## FAM134A/B/C triple knockout versus wild type in human H9-derived induced neurons at day 12

This comparison uses induced neurons made from H9 human embryonic stem cells by NGN2-driven differentiation and harvested at day 12. One line lacks all three members of the FAM134 family (FAM134A, FAM134B and FAM134C, also called RETREG2, RETREG1 and RETREG3), which are membrane-embedded receptors that link ER fragments to the autophagy machinery. Wild-type neurons of the same age serve as the reference.

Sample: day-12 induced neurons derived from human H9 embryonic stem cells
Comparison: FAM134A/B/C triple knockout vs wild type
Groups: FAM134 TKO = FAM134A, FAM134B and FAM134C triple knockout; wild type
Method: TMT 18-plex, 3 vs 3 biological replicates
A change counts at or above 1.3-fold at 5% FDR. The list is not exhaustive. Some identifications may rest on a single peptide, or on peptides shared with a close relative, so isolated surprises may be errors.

Of 5974 proteins tested, 131 were higher and 62 lower in “FAM134 TKO” than in “wild type”.

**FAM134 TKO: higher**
gene	accession	name	fold_change	consistent_replicates
PRKCB	P05771	Protein kinase C beta type	5.8-fold	3/3
LAMA1	P25391	Laminin subunit alpha-1	5-fold	3/3
LAMB1	P07942	Laminin subunit beta-1	4.1-fold	3/3
NID1	P14543	Nidogen-1	3.8-fold	3/3
LAMC1	P11047	Laminin subunit gamma-1	3.5-fold	3/3
MRPS12	O15235	Small ribosomal subunit protein uS12m	2.5-fold	3/3
TGM2	P21980	Protein-glutamine gamma-glutamyltransferase 2	2.4-fold	3/3
U2AF1	Q01081	Splicing factor U2AF 35 kDa subunit	2.3-fold	3/3
FAHD1	Q6P587	Oxaloacetate tautomerase FAHD1, mitochondrial	2.1-fold	3/3
NID2	Q14112	Nidogen-2	2-fold	3/3
TUBA1C	Q9BQE3	Tubulin alpha-1C chain	2-fold	3/3
USP3	Q9Y6I4	Ubiquitin carboxyl-terminal hydrolase 3	2-fold	3/3
GNB1	P62873	Guanine nucleotide-binding protein G(I)/G(S)/G(T) subunit beta-1	1.9-fold	3/3
PRAF2	O60831	PRA1 family protein 2	1.9-fold	3/3
MBOAT2	Q6ZWT7	Membrane-bound glycerophospholipid O-acyltransferase 2	1.9-fold	3/3
MCCC1	Q96RQ3	Methylcrotonoyl-CoA carboxylase subunit alpha, mitochondrial	1.9-fold	3/3
L1TD1	Q5T7N2	LINE-1 type transposase domain-containing protein 1	1.8-fold	3/3
SPARC	P09486	SPARC	1.8-fold	3/3
FN1	P02751	Fibronectin	1.8-fold	3/3
CNPY2	Q9Y2B0	Protein canopy homolog 2	1.8-fold	3/3
IFT27	Q9BW83	Intraflagellar transport protein 27 homolog	1.8-fold	3/3
LAMB2	P55268	Laminin subunit beta-2	1.8-fold	3/3
ILVBL	A1L0T0	2-hydroxyacyl-CoA lyase 2	1.7-fold	3/3
UBE2G2	P60604	Ubiquitin-conjugating enzyme E2 G2	1.7-fold	3/3
VAPA	Q9P0L0	Vesicle-associated membrane protein-associated protein A	1.7-fold	3/3
VDAC2	P45880	Non-selective voltage-gated ion channel VDAC2	1.7-fold	3/3
MOB4	Q9Y3A3	MOB-like protein phocein	1.7-fold	3/3
PGP	A6NDG6	Glycerol-3-phosphate phosphatase	1.6-fold	3/3
BANF1	O75531	Barrier-to-autointegration factor	1.6-fold	3/3
MRPS6	P82932	Small ribosomal subunit protein bS6m	1.6-fold	3/3
NIPSNAP2	O75323	Protein NipSnap homolog 2	1.6-fold	3/3
LRRC59	Q96AG4	Leucine-rich repeat-containing protein 59	1.6-fold	3/3
DSTN	P60981	Destrin	1.6-fold	3/3
PCDHB16	Q9NRJ7	Protocadherin beta-16	1.6-fold	3/3
RPS12	P25398	Small ribosomal subunit protein eS12	1.6-fold	3/3
MTAP	Q13126	S-methyl-5'-thioadenosine phosphorylase	1.6-fold	3/3
AGPAT5	Q9NUQ2	1-acyl-sn-glycerol-3-phosphate acyltransferase epsilon	1.5-fold	3/3
UCHL1	P09936	Ubiquitin carboxyl-terminal hydrolase isozyme L1	1.5-fold	3/3
HSPA2	P54652	Heat shock-related 70 kDa protein 2	1.5-fold	3/3
CAT	P04040	Catalase	1.5-fold	3/3
PTGS1	P23219	Prostaglandin G/H synthase 1	1.5-fold	3/3
CISD2	Q8N5K1	CDGSH iron-sulfur domain-containing protein 2	1.5-fold	3/3
BSCL2	Q96G97	Seipin	1.5-fold	3/3
NARF	Q9UHQ1	Nuclear prelamin A recognition factor	1.5-fold	3/3
ABCD2	Q9UBJ2	ATP-binding cassette sub-family D member 2	1.5-fold	3/3
TUBB2A	Q13885	Tubulin beta-2A chain	1.5-fold	3/3
COL18A1	P39060	Collagen alpha-1(XVIII) chain	1.5-fold	3/3
GNG2	P59768	Guanine nucleotide-binding protein G(I)/G(S)/G(O) subunit gamma-2	1.5-fold	3/3
POLR1D	Q9Y2S0	RPAC2_HUMAN DNA-directed RNA polymerases I and III subunit RPAC2	1.5-fold	3/3
NDUFA8	P51970	NADH dehydrogenase [ubiquinone] 1 alpha subcomplex subunit 8	1.5-fold	3/3
CCDC47	Q96A33	PAT complex subunit CCDC47	1.5-fold	3/3
APIP	Q96GX9	Methylthioribulose-1-phosphate dehydratase	1.5-fold	3/3
UQCRC1	P31930	Cytochrome b-c1 complex subunit 1, mitochondrial	1.4-fold	3/3
TMX1	Q9H3N1	Thioredoxin-related transmembrane protein 1	1.4-fold	3/3
MANF	P55145	Mesencephalic astrocyte-derived neurotrophic factor	1.4-fold	3/3
ACOT8	O14734	Acyl-coenzyme A thioesterase 8	1.4-fold	3/3
MICALL2	Q8IY33	MICAL-like protein 2	1.4-fold	3/3
H4C1	P62805	Histone H4	1.4-fold	3/3
SF3B5	Q9BWJ5	Splicing factor 3B subunit 5	1.4-fold	3/3
LANCL1	O43813	Glutathione S-transferase LANCL1	1.4-fold	3/3
SLC25A5	P05141	ADP/ATP translocase 2	1.4-fold	3/3
EBNA1BP2	Q99848	Probable rRNA-processing protein EBP2	1.4-fold	3/3
TOMM40	O96008	Mitochondrial import receptor subunit TOM40 homolog	1.4-fold	3/3
CYP20A1	Q6UW02	Cytochrome P450 20A1	1.4-fold	3/3
TUBB1	Q9H4B7	Tubulin beta-1 chain	1.4-fold	3/3
NPC2	P61916	NPC intracellular cholesterol transporter 2	1.4-fold	3/3
VAPB	O95292	Vesicle-associated membrane protein-associated protein B/C	1.4-fold	3/3
HSD17B10	Q99714	3-hydroxyacyl-CoA dehydrogenase type-2	1.4-fold	3/3
LOXL2	Q9Y4K0	Lysyl oxidase homolog 2	1.4-fold	3/3
EFNB3	Q15768	Ephrin-B3	1.4-fold	3/3
SUN2	Q9UH99	SUN domain-containing protein 2	1.4-fold	3/3
AUH	Q13825	Methylglutaconyl-CoA hydratase, mitochondrial	1.4-fold	3/3
TEX264	Q9Y6I9	Testis-expressed protein 264	1.4-fold	3/3
EDIL3	O43854	EGF-like repeat and discoidin I-like domain-containing protein 3	1.4-fold	3/3
CYBC1	Q9BQA9	Cytochrome b-245 chaperone 1	1.4-fold	3/3
EXOSC8	Q96B26	Exosome complex component RRP43	1.4-fold	3/3
AOX1	Q06278	Aldehyde oxidase	1.4-fold	3/3
HNRNPL	P14866	Heterogeneous nuclear ribonucleoprotein L	1.4-fold	3/3
H3C1	P68431	Histone H3.1	1.4-fold	3/3
LPCAT3	Q6P1A2	Lysophospholipid acyltransferase 5	1.4-fold	3/3
COL4A2	P08572	Collagen alpha-2(IV) chain	1.4-fold	3/3
AGRN	O00468	Agrin	1.4-fold	3/3
ANP32E	Q9BTT0	Acidic leucine-rich nuclear phosphoprotein 32 family member E	1.4-fold	3/3
RANBP6	O60518	Ran-binding protein 6	1.4-fold	3/3
GSK3A	P49840	Glycogen synthase kinase-3 alpha	1.4-fold	3/3
PGRMC1	O00264	Membrane-associated progesterone receptor component 1	1.3-fold	3/3
MRPL53	Q96EL3	Large ribosomal subunit protein mL53	1.3-fold	3/3
SEC11A	P67812	Signal peptidase complex catalytic subunit SEC11A	1.3-fold	3/3
DERL2	Q9GZP9	Derlin-2	1.3-fold	3/3
ZNF362	Q5T0B9	Zinc finger protein 362	1.3-fold	3/3
VKORC1	Q9BQB6	Vitamin K epoxide reductase complex subunit 1	1.3-fold	3/3
EI24	O14681	Etoposide-induced protein 2.4 homolog	1.3-fold	3/3
PON2	Q15165	Serum paraoxonase/arylesterase 2	1.3-fold	3/3
SYP	P08247	Synaptophysin	1.3-fold	3/3
ALG9	Q9H6U8	Alpha-1,2-mannosyltransferase ALG9	1.3-fold	3/3
ATP5F1E	P56381	ATP synthase F(1) complex subunit epsilon, mitochondrial	1.3-fold	3/3
TMEM205	Q6UW68	Transmembrane protein 205	1.3-fold	3/3
LMAN1	P49257	Protein ERGIC-53	1.3-fold	3/3
RNF170	Q96K19	E3 ubiquitin-protein ligase RNF170	1.3-fold	3/3
SLC16A10	Q8TF71	Monocarboxylate transporter 10	1.3-fold	3/3
TMEM43	Q9BTV4	Transmembrane protein 43	1.3-fold	3/3
MORF4L2	Q15014	Mortality factor 4-like protein 2	1.3-fold	3/3
KIAA2013	Q8IYS2	Uncharacterized protein KIAA2013	1.3-fold	3/3
PGRMC2	O15173	Membrane-associated progesterone receptor component 2	1.3-fold	3/3
LGMN	Q99538	Legumain	1.3-fold	3/3
HSD17B12	Q53GQ0	Very-long-chain 3-oxoacyl-CoA reductase	1.3-fold	3/3
NADK2	Q4G0N4	NAD kinase 2, mitochondrial	1.3-fold	3/3
ALG1	Q9BT22	Chitobiosyldiphosphodolichol beta-mannosyltransferase	1.3-fold	3/3
POMGNT2	Q8NAT1	Protein O-linked-mannose beta-1,4-N-acetylglucosaminyltransferase 2	1.3-fold	3/3
CPNE3	O75131	Copine-3	1.3-fold	3/3
CBX5	P45973	Chromobox protein homolog 5	1.3-fold	3/3
ATP1B1	P05026	Sodium/potassium-transporting ATPase subunit beta-1	1.3-fold	3/3
EMC3	Q9P0I2	ER membrane protein complex subunit 3	1.3-fold	3/3
NEUROD1	Q13562	Neurogenic differentiation factor 1	1.3-fold	3/3
UQCRH	P07919	Cytochrome b-c1 complex subunit 6, mitochondrial	1.3-fold	3/3
DHRS7	Q9Y394	Dehydrogenase/reductase SDR family member 7	1.3-fold	3/3
ADAM9	Q13443	Disintegrin and metalloproteinase domain-containing protein 9	1.3-fold	3/3
PHF1	O43189	PHD finger protein 1	1.3-fold	3/3
NRBF2	Q96F24	Nuclear receptor-binding factor 2	1.3-fold	3/3
MFGE8	Q08431	Lactadherin	1.3-fold	3/3
ERGIC1	Q969X5	Endoplasmic reticulum-Golgi intermediate compartment protein 1	1.3-fold	3/3
MYH14	Q7Z406	Myosin-14	1.3-fold	3/3
ALDH1A1	P00352	Aldehyde dehydrogenase 1A1	1.3-fold	3/3
DCP1B	Q8IZD4	mRNA-decapping enzyme 1B	1.3-fold	3/3
SSR3	Q9UNL2	Translocon-associated protein subunit gamma	1.3-fold	3/3
KPNA6	O60684	Importin subunit alpha-7	1.3-fold	3/3
SNU13	P55769	NHP2-like protein 1	1.3-fold	3/3
GPAA1	O43292	GPI-anchor transamidase component GPAA1	1.3-fold	3/3
INPP5K	Q9BT40	Inositol polyphosphate 5-phosphatase K	1.3-fold	3/3
CTSB	P07858	Cathepsin B	1.3-fold	3/3
DDOST	P39656	Dolichyl-diphosphooligosaccharide--protein glycosyltransferase 48 kDa subunit	1.3-fold	3/3

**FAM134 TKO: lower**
gene	accession	name	fold_change	consistent_replicates
CRYZ	Q08257	Quinone oxidoreductase	22-fold	3/3
RETREG2	Q8NC44	Reticulophagy regulator 2	6.3-fold	3/3
PAWR	Q96IZ0	PRKC apoptosis WT1 regulator protein	3-fold	3/3
HSPA1L	P34931	Heat shock 70 kDa protein 1-like	2.9-fold	3/3
EIF4EBP1	Q13541	Eukaryotic translation initiation factor 4E-binding protein 1	2.7-fold	3/3
STMN1	P16949	Stathmin	2.4-fold	3/3
REEP3	Q6NUK4	Receptor expression-enhancing protein 3	2.3-fold	3/3
SS18	Q15532	Protein SSXT	2.2-fold	3/3
EIF4EBP2	Q13542	Eukaryotic translation initiation factor 4E-binding protein 2	2.1-fold	3/3
BASP1	P80723	Brain acid soluble protein 1	2-fold	3/3
PPP3R1	P63098	Calcineurin subunit B type 1	2-fold	3/3
JPT1	Q9UK76	Jupiter microtubule associated homolog 1	1.9-fold	3/3
CALM1	P62158	CALM_HUMAN Calmodulin	1.9-fold	3/3
DBI	P07108	Acyl-CoA-binding protein	1.9-fold	3/3
ENSA	O43768	Alpha-endosulfine	1.8-fold	3/3
REEP4	Q9H6H4	Receptor expression-enhancing protein 4	1.7-fold	3/3
ARPP19	P56211	cAMP-regulated phosphoprotein 19	1.7-fold	3/3
LAMTOR5	O43504	Ragulator complex protein LAMTOR5	1.7-fold	3/3
C1orf52	Q8N6N3	UPF0690 protein C1orf52	1.7-fold	3/3
COX5B	P10606	Cytochrome c oxidase subunit 5B, mitochondrial	1.7-fold	3/3
CLTB	P09497	Clathrin light chain B	1.7-fold	3/3
LDHA	P00338	L-lactate dehydrogenase A chain	1.6-fold	3/3
JPT2	Q9H910	Jupiter microtubule associated homolog 2	1.6-fold	3/3
PEA15	Q15121	Astrocytic phosphoprotein PEA-15	1.6-fold	3/3
SHF	H0YLM1	H0YLM1_HUMAN SH2 domain-containing adapter protein F	1.6-fold	3/3
APBA1	Q02410	Amyloid-beta A4 precursor protein-binding family A member 1	1.5-fold	3/3
MYCBP	Q99417	c-Myc-binding protein	1.5-fold	3/3
TCEAL1	Q15170	Transcription elongation factor A protein-like 1	1.5-fold	3/3
MARCKSL1	P49006	MARCKS-related protein	1.5-fold	3/3
HYPK	Q9NX55	Huntingtin-interacting protein K	1.5-fold	3/3
SCG3	Q8WXD2	Secretogranin-3	1.5-fold	3/3
SUMO3	P55854	Small ubiquitin-related modifier 3	1.5-fold	3/3
COX5A	P20674	Cytochrome c oxidase subunit 5A, mitochondrial	1.5-fold	3/3
MTPN	P58546	Myotrophin	1.4-fold	3/3
NUCB1	Q02818	Nucleobindin-1	1.4-fold	3/3
TMSB10	P63313	Thymosin beta-10	1.4-fold	3/3
SMAP	O00193	Small acidic protein	1.4-fold	3/3
HSPA1A	P08107	HSP71_HUMAN Heat shock 70 kDa protein 1A/1B	1.4-fold	3/3
CAST	P20810	Calpastatin	1.4-fold	3/3
GATC	O43716	Glutamyl-tRNA(Gln) amidotransferase subunit C, mitochondrial	1.4-fold	3/3
SRI	P30626	Sorcin	1.4-fold	3/3
MIEN1	Q9BRT3	Migration and invasion enhancer 1	1.4-fold	3/3
SH3KBP1	Q96B97	SH3 domain-containing kinase-binding protein 1	1.4-fold	3/3
DAP	P51397	Death-associated protein 1	1.4-fold	3/3
CALCOCO1	Q9P1Z2	Calcium-binding and coiled-coil domain-containing protein 1	1.4-fold	3/3
MTIF3	Q9H2K0	Translation initiation factor IF-3, mitochondrial	1.4-fold	3/3
PTMS	P20962	Parathymosin	1.4-fold	3/3
PRRT1	Q99946	Proline-rich transmembrane protein 1	1.4-fold	3/3
RPLP2	P05387	Large ribosomal subunit protein P2	1.4-fold	3/3
C19orf25	Q9UFG5	UPF0449 protein C19orf25	1.4-fold	3/3
CLTA	P09496	Clathrin light chain A	1.4-fold	3/3
HEXIM1	O94992	Protein HEXIM1	1.4-fold	3/3
GLRX5	Q86SX6	Glutaredoxin-related protein 5, mitochondrial	1.3-fold	3/3
COPRS	Q9NQ92	Coordinator of PRMT5 and differentiation stimulator	1.3-fold	3/3
REEP1	Q9H902	Receptor expression-enhancing protein 1	1.3-fold	3/3
PEX19	P40855	Peroxisomal biogenesis factor 19	1.3-fold	3/3
SUMO1	P63165	Small ubiquitin-related modifier 1	1.3-fold	3/3
TIMM10	P62072	Mitochondrial import inner membrane translocase subunit Tim10	1.3-fold	3/3
TXN	P10599	Thioredoxin	1.3-fold	3/3
SH3BGRL3	Q9H299	SH3 domain-binding glutamic acid-rich-like protein 3	1.3-fold	3/3
NENF	Q9UMX5	Neudesin	1.3-fold	3/3
MYL6	P60660	Myosin light polypeptide 6	1.3-fold	3/3

ER proteins shift upward as a group, and the basement-membrane proteins laminin alpha-1, beta-1 and gamma-1 and nidogen-1 are among the largest increases; laminin and nidogen are also present in the Matrigel substrate. REEP3 and REEP4, ER tubule-shaping proteins, are lower, as is FAM134A itself. Knockout lines are clonal, so very large single-protein changes like the loss of CRYZ may not be caused by the receptors.